== LOC100802570 (Uncharacterized protein), Glycine max [I1N675] ==

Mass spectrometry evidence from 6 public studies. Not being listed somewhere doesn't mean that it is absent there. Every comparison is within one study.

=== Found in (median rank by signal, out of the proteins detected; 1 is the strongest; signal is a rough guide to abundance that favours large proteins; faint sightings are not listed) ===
  radicle | rank 580 of 3100 (1 study)
  seed | rank 710 of 3500 (1 study)
  tempeh (microbial community with Glycine max) | rank 610 of 1100 (1 study)
  alternative protein food | rank 1400 of 4300 (1 study)
  leaf | rank 1500 of 4500 (2 studies, 890 to 2100)